**Staphylococcus aureus gltT Proton/sodium-glutamate symport protein**

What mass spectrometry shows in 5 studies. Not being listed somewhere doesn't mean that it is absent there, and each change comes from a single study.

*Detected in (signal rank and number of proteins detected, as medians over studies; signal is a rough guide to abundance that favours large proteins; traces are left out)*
cultured cells [rank 690 of 1200 (3 studies, 480 to 1100)]

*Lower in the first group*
6 µM L15 (5 h) vs DMSO [Staphylococcus aureus USA300 Lac (JE2) cells]: 2.4-fold (n=4)
growth in milk vs growth on BHI [Staphylococcus aureus JE2 (MRSA) cultures grown on agar]: quantified only in BHI (n=5)
growth in milk vs growth on bovine serum [Staphylococcus aureus JE2 (MRSA) cultures grown on agar]: quantified only in Serum (n=5)